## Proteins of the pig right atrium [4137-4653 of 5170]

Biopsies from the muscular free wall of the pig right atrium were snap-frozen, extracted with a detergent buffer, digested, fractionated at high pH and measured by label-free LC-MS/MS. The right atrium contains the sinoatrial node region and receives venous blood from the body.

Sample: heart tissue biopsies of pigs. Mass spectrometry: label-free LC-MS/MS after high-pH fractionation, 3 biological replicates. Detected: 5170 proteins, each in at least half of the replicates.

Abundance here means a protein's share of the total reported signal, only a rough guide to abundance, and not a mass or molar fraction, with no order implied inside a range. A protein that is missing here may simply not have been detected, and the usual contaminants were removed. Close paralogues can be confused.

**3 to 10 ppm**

| gene | protein name |
| --- | --- |
| ABCD3 | Sus scrofa ATP-binding cassette, sub-family D (ALD), member 3 (ABCD3), mRNA. |
| ABL1 | ABL proto-oncogene 1, non-receptor tyrosine kinase |
| ADAM9 | Uncharacterized protein |
| ADAMTSL4 | ADAMTS-like 4 |
| ADPRH | ADP-ribosylarginine hydrolase |
| AGPAT1 | Sus scrofa 1-acylglycerol-3-phosphate O-acyltransferase 1 (lysophosphatidic acid acyltransferase, alpha) (AGPAT1), mRNA. |
| ALDH1L1 | aldehyde dehydrogenase 1 family, member L1 |
| ANKHD1 | Sus scrofa ankyrin repeat and KH domain containing 1 (ANKHD1), mRNA. |
| ARF5 | Sus scrofa ADP-ribosylation factor 5 (ARF5), mRNA. |
| ATG5 | autophagy related 5 |
| ATP2C1 | ATPase, Ca++ transporting, type 2C, member 1 |
| ATXN10 | Uncharacterized protein |
| B3GAT3 | beta-1,3-glucuronyltransferase 3 |
| BIN2 |  |
| BNIP3L | BCL2/adenovirus E1B 19kDa interacting protein 3-like |
| BRIX1 | BRX1, biogenesis of ribosomes, homolog (S. cerevisiae) |
| C11orf54 | chromosome 11 open reading frame 54 |
| CAMK2A | Uncharacterized protein |
| CASP1 | caspase 1, apoptosis-related cysteine peptidase |
| CCAR1 | cell division cycle and apoptosis regulator 1 |
| CCDC186 | coiled-coil domain containing 186 |
| CD2AP | CD2-associated protein |
| CD68 | Uncharacterized protein |
| CD99L2 | CD99 molecule-like 2 |
| CDK6 | cyclin-dependent kinase 6 |
| CDKN2C | cyclin-dependent kinase inhibitor 2C (p18, inhibits CDK4) |
| CDS2 | CDP-diacylglycerol synthase (phosphatidate cytidylyltransferase) 2 |
| CEP170 | Uncharacterized protein |
| CEP41 | centrosomal protein 41kDa |
| CHDH | choline dehydrogenase |
| CHM | choroideremia (Rab escort protein 1) |
| CNOT2 | CCR4-NOT transcription complex, subunit 2 |
| CNOT9 | RCD1 required for cell differentiation1 homolog (S. pombe) |
| COG7 | component of oligomeric golgi complex 7 |
| CREBBP | CREB binding protein |
| CRYZL1 | Sus scrofa crystallin, zeta (quinone reductase)-like 1 (CRYZL1), mRNA. |
| CTF1 | cardiotrophin 1 |
| CTH | cystathionine gamma-lyase |
| CTSL | Procathepsin L |
| DBH | dopamine beta-hydroxylase (dopamine beta-monooxygenase) |
| DDX20 | DEAD (Asp-Glu-Ala-Asp) box polypeptide 20 |
| DDX60 | DEAD (Asp-Glu-Ala-Asp) box polypeptide 60 |
| DNAAF5 | Uncharacterized protein |
| DNAJC30 | DnaJ (Hsp40) homolog, subfamily C, member 30 |
| DNM1 | dynamin 1 |
| DOHH | deoxyhypusine hydroxylase/monooxygenase |
| DVL2 |  |
| EGLN1 | egl-9 family hypoxia-inducible factor 1 |
| ENSSSCG00000001861 | F-box protein 22 |
| ENSSSCG00000002996 | Uncharacterized protein |
| ENSSSCG00000004428 | Uncharacterized protein |
| ENSSSCG00000005241 | Uncharacterized protein |
| ENSSSCG00000006822 | Uncharacterized protein |
| ENSSSCG00000006993 | Uncharacterized protein |
| ENSSSCG00000007251 | COMM domain containing 7 |
| ENSSSCG00000007322 | NDRG family member 3 |
| ENSSSCG00000008198 | ankyrin repeat domain 39 |
| ENSSSCG00000010757 | early B-cell factor 3 |
| ENSSSCG00000014191 |  |
| ENSSSCG00000015104 | trafficking protein particle complex 4 |
| ENSSSCG00000016021 | Uncharacterized protein |
| ENSSSCG00000016106 | Uncharacterized protein |
| ENSSSCG00000016235 | Uncharacterized protein |
| ENSSSCG00000016723 | upregulator of cell proliferation |
| ENSSSCG00000016953 | erbb2 interacting protein |
| ENSSSCG00000017468 | SWI/SNF related, matrix associated, actin dependent regulator of chromatin, subfamily e, member 1 |
| ENSSSCG00000020843 | MAP/microtubule affinity-regulating kinase 1 |
| ENSSSCG00000020883 | Uncharacterized protein |
| ENSSSCG00000021603 | Uncharacterized protein |
| ENSSSCG00000021621 | regulator of G-protein signaling 6 |
| ENSSSCG00000022119 |  |
| ENSSSCG00000022911 | Uncharacterized protein |
| ENSSSCG00000023049 | Uncharacterized protein |
| ENSSSCG00000023278 | Uncharacterized protein |
| ENSSSCG00000023835 | Uncharacterized protein |
| ENSSSCG00000023853 | Uncharacterized protein |
| ENSSSCG00000023954 | Uncharacterized protein |
| ENSSSCG00000024391 | ER membrane protein complex subunit 10 |
| ENSSSCG00000024950 | Uncharacterized protein |
| ENSSSCG00000025802 | Uncharacterized protein |
| ENSSSCG00000026096 | deoxyuridine triphosphatase |
| ENSSSCG00000026347 | Uncharacterized protein |
| ENSSSCG00000026810 |  |
| ENSSSCG00000026970 | Uncharacterized protein |
| ENSSSCG00000027352 | Uncharacterized protein |
| ENSSSCG00000027446 | Sus scrofa ring finger protein 181 (RNF181), mRNA. |
| ENSSSCG00000027524 | Uncharacterized protein |
| ENSSSCG00000027580 |  |
| ENSSSCG00000028347 | Protein phosphatase 1 |
| ENSSSCG00000028357 | Uncharacterized protein |
| ENSSSCG00000028453 | Uncharacterized protein |
| ENSSSCG00000029051 |  |
| ENSSSCG00000029088 | Mitochondrial GTPase 1 |
| ENSSSCG00000029089 | Uncharacterized protein |
| ENSSSCG00000029382 | Uncharacterized protein |
| ENSSSCG00000029657 |  |
| ENSSSCG00000029729 | Uncharacterized protein |
| ENSSSCG00000030197 | Uncharacterized protein |
| ENSSSCG00000030353 | nudE neurodevelopment protein 1 |
| ENSSSCG00000030439 | Peptidyl-prolyl cis-trans isomerase |
| ENSSSCG00000030478 | mitochondrial ribosomal protein L42 |
| EPHA4 | Sus scrofa EPH receptor A4 (EPHA4), mRNA. |
| EPM2AIP1 | EPM2A (laforin) interacting protein 1 |
| EXOSC1 | exosome component 1 |
| EXOSC6 | exosome component 6 |
| FBLIM1 | filamin binding LIM protein 1 |
| FILIP1L | filamin A interacting protein 1-like |
| FMO2 | flavin containing monooxygenase 2 (non-functional) |
| FNDC3A |  |
| FRY | furry homolog (Drosophila) |
| GATAD2A | GATA zinc finger domain containing 2A |
| GFAP | Sus scrofa glial fibrillary acidic protein (GFAP), mRNA. |
| GHDC | GH3 domain-containing protein |
| GPLD1 | glycosylphosphatidylinositol specific phospholipase D1 |
| GTF2B | general transcription factor IIB |
| HARS2 | histidyl-tRNA synthetase 2, mitochondrial |
| HK3 | hexokinase 3 (white cell) |
| HMOX1 | heme oxygenase (decycling) 1 |
| IFIT2 | interferon-induced protein with tetratricopeptide repeats 2 |
| IPO4 | importin 4 |
| IRF3 | Sus scrofa interferon regulatory factor 3 (IRF3), mRNA. |
| ITGAM | integrin, alpha M (complement component 3 receptor 3 subunit) |
| ITGB4 | integrin, beta 4 |
| JAM3 | junctional adhesion molecule 3 |
| KCNJ8 | potassium inwardly-rectifying channel, subfamily J, member 8 |
| KIAA1468 |  |
| L1CAM | L1 cell adhesion molecule |
| LEO1 | Leo1, Paf1/RNA polymerase II complex component, homolog (S. cerevisiae) |
| LMAN2L | Sus scrofa lectin, mannose-binding 2-like (LMAN2L), mRNA. |
| LOC733698 | Rab geranylgeranyltransferase, beta subunit |
| LRBA |  |
| M6PR | mannose-6-phosphate receptor (cation dependent) |
| MAN2C1 | mannosidase, alpha, class 2C, member 1 |
| MBD2 | methyl-CpG binding domain protein 2 |
| METTL3 | methyltransferase like 3 |
| MINPP1 | multiple inositol-polyphosphate phosphatase 1 |
| MLST8 | MTOR associated protein, LST8 homolog (S. cerevisiae) |
| MOCS3 | Adenylyltransferase and sulfurtransferase MOCS3 |
| MOSPD2 | motile sperm domain containing 2 |
| MPZL1 | myelin protein zero-like 1 |
| MRPL55 | Uncharacterized protein |
| MT-CO1 | Cytochrome c oxidase subunit 1 |
| MTMR3 | myotubularin related protein 3 |
| MTMR7 | myotubularin related protein 7 |
| MYCBP2 | MYC binding protein 2, E3 ubiquitin protein ligase |
| MYO9B | Uncharacterized protein |
| NAA35 | N(alpha)-acetyltransferase 35, NatC auxiliary subunit |
| NAGLU | N-acetylglucosaminidase, alpha |
| NCBP3 | chromosome 17 open reading frame 85 |
| NDC1 | NDC1 transmembrane nucleoporin |
| NELFE | negative elongation factor complex member E |
| NFYB | nuclear transcription factor Y, beta |
| NOS3 | nitric oxide synthase 3 (endothelial cell) |
| NOSIP | nitric oxide synthase interacting protein |
| NOSTRIN | nitric oxide synthase trafficking |
| NSUN6 | Uncharacterized protein |
| PAAF1 | proteasomal ATPase-associated factor 1 |
| PCMTD1 | protein-L-isoaspartate (D-aspartate) O-methyltransferase domain containing 1 |
| PDZD8 | PDZ domain containing 8 |
| PHYHD1 | phytanoyl-CoA dioxygenase domain containing 1 |
| PHYKPL | 5-phosphohydroxy-L-lysine phospho-lyase |
| PIK3R4 | Uncharacterized protein |
| PLCG2 | Uncharacterized protein |
| PLEKHA6 | pleckstrin homology domain containing, family A member 6 |
| PPM1L | protein phosphatase, Mg2+/Mn2+ dependent, 1L |
| PPWD1 | Sus scrofa peptidylprolyl isomerase domain and WD repeat containing 1 (PPWD1), mRNA. |
| PRKN | Sus scrofa parkinson protein 2, E3 ubiquitin protein ligase (parkin) (PARK2), mRNA. |
| PRTN3 | proteinase 3 |
| RASAL1 | RAS protein activator like 1 (GAP1 like) |
| RBM22 | RNA binding motif protein 22 |
| RBM27 | Uncharacterized protein |
| RBM38 | Sus scrofa RNA binding motif protein 38 (RBM38), mRNA. |
| RBPJ | Recombining binding protein suppressor of hairless |
| RBPMS2 | RNA binding protein with multiple splicing 2 |
| RECQL | RecQ helicase-like |
| REL | v-rel avian reticuloendotheliosis viral oncogene homolog |
| RENBP | renin binding protein |
| RERG | RAS-like, estrogen-regulated, growth inhibitor |
| RPRD1A | regulation of nuclear pre-mRNA domain containing 1A |
| SCO2 | SCO2 cytochrome c oxidase assembly protein |
| SEC11A | SEC11 homolog A (S. cerevisiae) |
| SEL1L | sel-1 suppressor of lin-12-like (C. elegans) |
| SF3B6 | splicing factor 3b, subunit 6, 14kDa |
| SH3D19 | SH3 domain containing 19 |
| SHARPIN | SHANK-associated RH domain interactor |
| SLC3A2 | Uncharacterized protein |
| SOD3 | superoxide dismutase 3, extracellular |
| SPAST |  |
| SPATA5L1 | spermatogenesis associated 5-like 1 |
| SPG7 | Uncharacterized protein |
| SPP2 | Uncharacterized protein |
| SRGAP2 |  |
| SRSF9 | serine/arginine-rich splicing factor 9 |
| SS18 | synovial sarcoma translocation, chromosome 18 |
| SSR3 | signal sequence receptor, gamma (translocon-associated protein gamma) |
| SSU72 | SSU72 RNA polymerase II CTD phosphatase homolog (S. cerevisiae) |
| STIM1 | stromal interaction molecule 1 |
| STK38 | serine/threonine kinase 38 |
| SYNE3 | spectrin repeat containing, nuclear envelope family member 3 |
| SYT1 | synaptotagmin I |
| TDRKH | tudor and KH domain containing |
| TEFM | transcription elongation factor, mitochondrial |
| THOC2 | THO complex 2 |
| THSD7A | thrombospondin, type I, domain containing 7A |
| TIMM22 | translocase of inner mitochondrial membrane 22 homolog (yeast) |
| TINAGL1 | tubulointerstitial nephritis antigen-like 1 |
| TM9SF1 | Uncharacterized protein |
| TMEM214 | transmembrane protein 214 |
| TMEM41B | Uncharacterized protein |
| TNPO3 | transportin 3 |
| TPK1 | thiamin pyrophosphokinase 1 |
| TRABD | TraB domain containing |
| TRAFD1 | TRAF-type zinc finger domain containing 1 |
| TRAPPC1 | trafficking protein particle complex 1 |
| TRAPPC8 | Uncharacterized protein |
| TRIM25 | tripartite motif containing 25 |
| TUBB1 | Sus scrofa tubulin, beta 1 (TUBB1), mRNA. |
| UBE2G1 | ubiquitin-conjugating enzyme E2G 1 |
| UBE2G2 | ubiquitin-conjugating enzyme E2G 2 |
| UBE3C | Uncharacterized protein |
| ULK3 | unc-51 like kinase 3 |
| USP4 | ubiquitin specific peptidase 4 (proto-oncogene) |
| VAMP7 | vesicle-associated membrane protein 7 |
| VPS13A | vacuolar protein sorting 13 homolog A (S. cerevisiae) |
| WDR12 | WD repeat domain 12 |
| WDR45B | Sus scrofa WDR45-like (WDR45L), mRNA. |
| YIPF5 | protein YIPF5 |
| ZC3HC1 | zinc finger, C3HC-type containing 1 |
| ZCCHC8 |  |
| ZFPL1 | zinc finger protein-like 1 |
| ZNF768 | zinc finger protein 768 |

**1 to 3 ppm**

| gene name | name |
| --- | --- |
| ABCC6 | Uncharacterized protein |
| ABLIM2 | actin binding LIM protein family, member 2 |
| ADPGK | ADP-dependent glucokinase |
| AGA | aspartylglucosaminidase |
| AKAP6 | Uncharacterized protein |
| ALOX5 | arachidonate 5-lipoxygenase |
| ALOX5AP | Sus scrofa arachidonate 5-lipoxygenase-activating protein (ALOX5AP), mRNA. |
| AQR | Uncharacterized protein |
| ARL6IP1 | Sus scrofa ADP-ribosylation factor-like 6 interacting protein 1 (ARL6IP1), mRNA. |
| ATG9A | autophagy related 9A |
| ATP7A | Uncharacterized protein |
| ATPAF2 | ATP synthase mitochondrial F1 complex assembly factor 2 |
| ATXN1 | ataxin 1 |
| AUP1 | ancient ubiquitous protein 1 |
| BROX | BRO1 domain and CAAX motif containing |
| C19orf25 | chromosome 19 open reading frame 25 |
| C2orf76 | chromosome 2 open reading frame 76 |
| C6orf136 | chromosome 6 open reading frame 136 |
| C8orf33 | chromosome 8 open reading frame 33 |
| CBL | Cbl proto-oncogene, E3 ubiquitin protein ligase |
| CCDC102A | coiled-coil domain containing 102A |
| CCDC85A | coiled-coil domain containing 85A |
| CCDC9 | coiled-coil domain containing 9 |
| CDK13 | cyclin-dependent kinase 13 |
| CENPF | centromere protein F, 350/400kDa |
| CHCHD1 | coiled-coil-helix-coiled-coil-helix domain containing 1 |
| CHD1L | chromodomain helicase DNA binding protein 1-like |
| CHMP4C | charged multivesicular body protein 4C |
| CLIP2 | CAP-GLY domain containing linker protein 2 |
| CMYA5 | Sus scrofa cardiomyopathy associated 5 (CMYA5), mRNA. |
| COL4A1 | collagen, type IV, alpha 1 |
| CORO2B | coronin, actin binding protein, 2B |
| CPQ |  |
| CPSF1 | cleavage and polyadenylation specific factor 1, 160kDa |
| CPSF3 | cleavage and polyadenylation specific factor 3, 73kDa |
| CSAD | cysteine sulfinic acid decarboxylase |
| CXorf38 | chromosome X open reading frame 38 |
| CYP20A1 | cytochrome P450, family 20, subfamily A, polypeptide 1 |
| DCAF6 |  |
| DHX36 | Uncharacterized protein |
| DLG2 | discs, large homolog 2 (Drosophila) |
| DNAJB12 | DnaJ (Hsp40) homolog, subfamily B, member 12 |
| DNAJC1 |  |
| DNAJC17 | DnaJ (Hsp40) homolog, subfamily C, member 17 |
| DPF2 | D4, zinc and double PHD fingers family 2 |
| DPF3 | Uncharacterized protein |
| DTX3L | deltex 3 like, E3 ubiquitin ligase |
| DYNLT3 | Uncharacterized protein |
| EBNA1BP2 | EBNA1 binding protein 2 |
| EGFLAM | EGF-like, fibronectin type III and laminin G domains |
| EI24 | etoposide induced 2.4 |
| EIF4E2 | eukaryotic translation initiation factor 4E family member 2 |
| ELANE | elastase, neutrophil expressed |
| ELP4 | elongator acetyltransferase complex subunit 4 |
| ENPP2 | ectonucleotide pyrophosphatase/phosphodiesterase 2 |
| ENSSSCG00000000921 | Uncharacterized protein |
| ENSSSCG00000001675 | Uncharacterized protein |
| ENSSSCG00000003636 |  |
| ENSSSCG00000003839 | phosphatidic acid phosphatase type 2B |
| ENSSSCG00000004080 | myc target 1 |
| ENSSSCG00000005574 | Uncharacterized protein |
| ENSSSCG00000006227 | gamma-glutamyl hydrolase (conjugase, folylpolygammaglutamyl hydrolase) |
| ENSSSCG00000007148 | chromosome 20 open reading frame 27 |
| ENSSSCG00000007688 | Uncharacterized protein |
| ENSSSCG00000007980 | Uncharacterized protein |
| ENSSSCG00000008254 |  |
| ENSSSCG00000008588 | FK506 binding protein 1B, 12.6 kDa |
| ENSSSCG00000009052 | Uncharacterized protein |
| ENSSSCG00000009069 | chromosome 4 open reading frame 33 |
| ENSSSCG00000010684 | regulator of G-protein signaling 10 |
| ENSSSCG00000011334 | Uncharacterized protein |
| ENSSSCG00000011924 | GTP-binding protein 8 (putative) |
| ENSSSCG00000012036 | chromosome 21 open reading frame 59 |
| ENSSSCG00000012207 | Uncharacterized protein |
| ENSSSCG00000012839 | Uncharacterized protein |
| ENSSSCG00000013776 | DEAD (Asp-Glu-Ala-Asp) box polypeptide 39A |
| ENSSSCG00000013908 | chromosome 19 open reading frame 60 |
| ENSSSCG00000014135 | X-ray repair complementing defective repair in Chinese hamster cells 4 |
| ENSSSCG00000015737 | Uncharacterized protein |
| ENSSSCG00000016962 | Uncharacterized protein |
| ENSSSCG00000016984 | NK2 homeobox 5 |
| ENSSSCG00000017608 | Uncharacterized protein |
| ENSSSCG00000017837 | RAP1 GTPase activating protein 2 |
| ENSSSCG00000020907 | Uncharacterized protein |
| ENSSSCG00000021194 | Uncharacterized protein |
| ENSSSCG00000021269 |  |
| ENSSSCG00000021555 |  |
| ENSSSCG00000021568 | Uncharacterized protein |
| ENSSSCG00000021642 | GID complex subunit 8 |
| ENSSSCG00000021660 | RAB31, member RAS oncogene family |
| ENSSSCG00000023193 | Uncharacterized protein |
| ENSSSCG00000023335 | cytochrome c oxidase assembly factor 5 |
| ENSSSCG00000023616 | cell division cycle 34 |
| ENSSSCG00000023902 | Uncharacterized protein |
| ENSSSCG00000024045 | Uncharacterized protein |
| ENSSSCG00000024123 | cell division cycle 26 |
| ENSSSCG00000025044 | Uncharacterized protein |
| ENSSSCG00000025165 | Uncharacterized protein |
| ENSSSCG00000025325 | Uncharacterized protein |
| ENSSSCG00000025972 | N-terminal asparagine amidase |
| ENSSSCG00000026016 | Uncharacterized protein |
| ENSSSCG00000026230 | Uncharacterized protein |
| ENSSSCG00000026340 | Uncharacterized protein |
| ENSSSCG00000026876 | abhydrolase domain containing 12 |
| ENSSSCG00000026893 | Uncharacterized protein |
| ENSSSCG00000027687 |  |
| ENSSSCG00000027897 |  |
| ENSSSCG00000027905 |  |
| ENSSSCG00000028041 | CREB regulated transcription coactivator 3 |
| ENSSSCG00000028900 |  |
| ENSSSCG00000029075 | Uncharacterized protein |
| ENSSSCG00000029306 | Uncharacterized protein |
| ENSSSCG00000029487 | Uncharacterized protein |
| ENSSSCG00000029577 | NOP16 nucleolar protein |
| ENSSSCG00000029712 | Uncharacterized protein |
| ENSSSCG00000029947 | Uncharacterized protein |
| ENSSSCG00000030275 | collagen, type XII, alpha 1 |
| ENSSSCG00000030600 | Uncharacterized protein |
| EP400 | E1A binding protein p400 |
| ERBB2 | v-erb-b2 avian erythroblastic leukemia viral oncogene homolog 2 |
| ERBIN | Uncharacterized protein |
| EXOSC7 | exosome component 7 |
| EXOSC9 | exosome component 9 |
| FAM120B | Uncharacterized protein |
| FAM171A1 | family with sequence similarity 171, member A1 |
| FBXO6 | Sus scrofa F-box protein 6 (FBXO6), mRNA. |
| FGFR1OP2 | FGFR1 oncogene partner 2 |
| FRMD8 | FERM domain containing 8 |
| FUT11 | fucosyltransferase 11 (alpha (1,3) fucosyltransferase) |
| FYN | Sus scrofa FYN oncogene related to SRC, FGR, YES (FYN), mRNA. |
| GABARAPL1 | Sus scrofa GABA(A) receptor-associated protein like 1 (GABARAPL1), mRNA. |
| GAK | cyclin G associated kinase |
| GAP43 | growth associated protein 43 |
| GATA6 | Sus scrofa transcription factor GATA-6 (GATA-6), mRNA. |
| GATM | Glycine amidinotransferase, mitochondrial |
| GNPAT | glyceronephosphate O-acyltransferase |
| GNPNAT1 | glucosamine-phosphate N-acetyltransferase 1 |
| GPAT4 | Sus scrofa 1-acylglycerol-3-phosphate O-acyltransferase 6 (lysophosphatidic acid acyltransferase, zeta) (AGPAT6), mRNA. |
| GRN | Sus scrofa granulin (GRN), mRNA. |
| HECTD4 | Uncharacterized protein |
| HMG20A | Uncharacterized protein |
| ICA1 | Uncharacterized protein |
| INIP | INTS3 and NABP interacting protein |
| INTS11 | cleavage and polyadenylation specific factor 3-like |
| IRAK4 | Sus scrofa interleukin-1 receptor-associated kinase 4 (IRAK4), mRNA. |
| IRF2BP1 | interferon regulatory factor 2 binding protein 1 |
| KBTBD11 | kelch repeat and BTB (POZ) domain containing 11 |
| KIF3A | kinesin family member 3A |
| KLHDC4 | kelch domain containing 4 |
| LIPA | lipase A, lysosomal acid, cholesterol esterase |
| LRCH3 | leucine-rich repeats and calponin homology (CH) domain containing 3 |
| LRCH4 | leucine-rich repeats and calponin homology (CH) domain containing 4 |
| LRRC4B | leucine rich repeat containing 4B |
| LSG1 | large 60S subunit nuclear export GTPase 1 |
| LSS | lanosterol synthase (2,3-oxidosqualene-lanosterol cyclase) |
| LUC7L | LUC7-like (S. cerevisiae) |
| LYN | LYN proto-oncogene, Src family tyrosine kinase |
| LYSMD1 | LysM, putative peptidoglycan-binding, domain containing 1 |
| LZTS1 | Uncharacterized protein |
| MAN2A1 | mannosidase, alpha, class 2A, member 1 |
| MARS |  |
| MBD3 | methyl-CpG binding domain protein 3 |
| MCC | Uncharacterized protein |
| MCM2 | minichromosome maintenance complex component 2 |
| MCMBP | minichromosome maintenance complex binding protein |
| MGAM2 | Uncharacterized protein |
| MGRN1 | Uncharacterized protein |
| MIB1 | E3 ubiquitin-protein ligase MIB1 |
| MICU1 | mitochondrial calcium uptake 1 |
| MIOS | Sus scrofa missing oocyte, meiosis regulator, homolog (Drosophila) (MIOS), mRNA. |
| MMP2 | matrix metallopeptidase 2 (gelatinase A, 72kDa gelatinase, 72kDa type IV collagenase) |
| MORC2 | MORC family CW-type zinc finger 2 |
| MRPL35 | mitochondrial ribosomal protein L35 |
| MRPL52 | mitochondrial ribosomal protein L52 |
| MTHFD2 |  |
| MTSS1 | metastasis suppressor 1 |
| MTSS1L | metastasis suppressor 1-like |
| MXRA5 | matrix-remodelling associated 5 |
| N4BP1 | NEDD4 binding protein 1 |
| NAA25 | N(alpha)-acetyltransferase 25, NatB auxiliary subunit |
| NCBP2 |  |
| NCSTN | nicastrin |
| NECAP1 | NECAP endocytosis associated 1 |
| NEK3 | NIMA-related kinase 3 |
| NFYA | Uncharacterized protein |
| NIFK |  |
| NKIRAS2 | NFKB inhibitor interacting Ras-like 2 |
| NLE1 | notchless homolog 1 (Drosophila) |
| NME7 | NME/NM23 family member 7 |
| NOP2 | NOP2 nucleolar protein |
| NPL | Sus scrofa N-acetylneuraminate pyruvate lyase (dihydrodipicolinate synthase) (NPL), mRNA. |
| NRIP2 | nuclear receptor interacting protein 2 |
| NT5DC1 | 5-nucleotidase domain containing 1 |
| NUP188 | nucleoporin 188kDa |
| NXF1 | nuclear RNA export factor 1 |
| OGFOD2 | 2-oxoglutarate and iron-dependent oxygenase domain containing 2 |
| OSGEPL1 | O-sialoglycoprotein endopeptidase-like 1 |
| PARP4 | Uncharacterized protein |
| PCM1 | Uncharacterized protein |
| PDCD2 | Sus scrofa programmed cell death 2 (PDCD2), mRNA. |
| PDE5A | phosphodiesterase 5A, cGMP-specific |
| PDZD2 |  |
| PEX5 | peroxisomal biogenesis factor 5 |
| PHKA2 | phosphorylase kinase, alpha 2 (liver) |
| PICK1 | protein interacting with PRKCA 1 |
| PIGN | phosphatidylinositol glycan anchor biosynthesis, class N |
| PIK3C3 | phosphatidylinositol 3-kinase, catalytic subunit type 3 |
| PIP5K1A | phosphatidylinositol-4-phosphate 5-kinase, type I, alpha |
| PITPNM1 | phosphatidylinositol transfer protein, membrane-associated 1 |
| PLOD2 | procollagen-lysine, 2-oxoglutarate 5-dioxygenase 2 |
| PLPP1 | phosphatidic acid phosphatase type 2A |
| PLXDC1 | plexin domain containing 1 |
| PNPLA8 | patatin-like phospholipase domain containing 8 |
| POGZ | pogo transposable element with ZNF domain |
| POLR1C | polymerase (RNA) I polypeptide C, 30kDa |
| PPIL4 | peptidylprolyl isomerase (cyclophilin)-like 4 |
| PPIP5K1 | diphosphoinositol pentakisphosphate kinase 1 |
| PPP1R10 | Serine/threonine-protein phosphatase 1 regulatory subunit 10 |
| PTPRU | protein tyrosine phosphatase, receptor type, U |
| QTRTD1 | Uncharacterized protein |
| RAB20 | RAB20, member RAS oncogene family |
| RABL6 | RAB, member RAS oncogene family-like 6 |
| RANBP10 | Uncharacterized protein |
| RANBP9 | RAN binding protein 9 |
| RARRES2 | retinoic acid receptor responder (tazarotene induced) 2 |
| RASAL2 | RAS protein activator like 2 |
| RBM33 | RNA binding motif protein 33 |
| RBM42 | RNA binding motif protein 42 |
| RBMS2 | RNA binding motif, single stranded interacting protein 2 |
| RER1 | Uncharacterized protein |
| RGL2 | ral guanine nucleotide dissociation stimulator-like 2 |
| RIT1 | Sus scrofa Ras-like without CAAX 1 (RIT1), mRNA. |
| RNF185 | ring finger protein 185 |
| RPS6KB1 | Uncharacterized protein |
| RRP15 | ribosomal RNA processing 15 homolog (S. cerevisiae) |
| RSAD2 | Sus scrofa inflammatory response protein 6 (IRG6), mRNA. |
| RXRG | Sus scrofa retinoid X receptor, gamma (RXRG), mRNA. |
| SAA4 |  |
| SBF1 | SET binding factor 1 |
| SCHIP1 | IQCJ-SCHIP1 readthrough |
| SDE2 | SDE2 telomere maintenance homolog (S. pombe) |
| SESN1 | sestrin 1 |
| SESTD1 | Uncharacterized protein |
| SIAE | Uncharacterized protein |
| SLC25A40 | solute carrier family 25, member 40 |
| SLC44A1 | solute carrier family 44 (choline transporter), member 1 |
| SMNDC1 | survival motor neuron domain containing 1 |
| SMPD2 | sphingomyelin phosphodiesterase 2, neutral membrane (neutral sphingomyelinase) |
| SMYD2 | SET and MYND domain containing 2 |
| SNUPN | snurportin 1 |
| SPIN1 | spindlin 1 |
| STK11 | serine/threonine kinase 11 |
| STK39 | Uncharacterized protein |
| STX6 | syntaxin 6 |
| SULT1C4 | sulfotransferase family, cytosolic, 1C, member 4 |
| SUSD2 | sushi domain containing 2 |
| SYNC | syncoilin, intermediate filament protein |
| TANC2 | tetratricopeptide repeat, ankyrin repeat and coiled-coil containing 2 |
| TCAF1 | family with sequence similarity 115, member A |
| TEX2 | testis expressed 2 |
| THOC1 | THO complex 1 |
| THYN1 | Uncharacterized protein |
| TMA16 | translation machinery associated 16 homolog (S. cerevisiae) |
| TMEM205 | transmembrane protein 205 |
| TMEM55B | transmembrane protein 55B |
| TMF1 | TATA element modulatory factor 1 |
| TNFAIP8 | Sus scrofa tumor necrosis factor, alpha-induced protein 8 (TNFAIP8), mRNA. |
| TRAPPC2L | trafficking protein particle complex 2-like |
| TRIM3 | tripartite motif containing 3 |
| TRMT5 | tRNA methyltransferase 5 |
| TTC4 | tetratricopeptide repeat domain 4 |
| UBE4B |  |
| UEVLD | UEV and lactate/malate dehyrogenase domains |
| UNK | unkempt family zinc finger |
| VEZF1 | Uncharacterized protein |
| VPS18 | vacuolar protein sorting 18 homolog (S. cerevisiae) |
| VPS41 | Uncharacterized protein |
| VPS53 | vacuolar protein sorting 53 homolog (S. cerevisiae) |
| WDR20 | WD repeat domain 20 |
| WIPI2 | Sus scrofa WD repeat domain, phosphoinositide interacting 2 (WIPI2), mRNA. |
| XAB2 | XPA binding protein 2 |
| XDH | xanthine dehydrogenase |
| ZC3H11A | zinc finger CCCH-type containing 11A |
| ZNF148 | Uncharacterized protein |
| ZNF384 | zinc finger protein 384 |
| ZNF787 | zinc finger protein 787 |